== SERPINB1 – Serpin family B member 1, Macaca fascicularis [G7P4B6] ==

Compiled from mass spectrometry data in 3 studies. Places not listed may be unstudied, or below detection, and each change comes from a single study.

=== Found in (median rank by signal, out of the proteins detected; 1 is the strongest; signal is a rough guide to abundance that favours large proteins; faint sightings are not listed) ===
• spinal cord | no. 530 of 5200 (1 study)
• cerebral cortex | no. 1000 of 5300 (1 study)
• sperm | no. 810 of 1500 (1 study)

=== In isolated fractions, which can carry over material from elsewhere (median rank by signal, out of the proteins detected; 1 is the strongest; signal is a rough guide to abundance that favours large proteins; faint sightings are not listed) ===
• cerebral cortex, synaptosomes | no. 1900 of 7900 (1 study)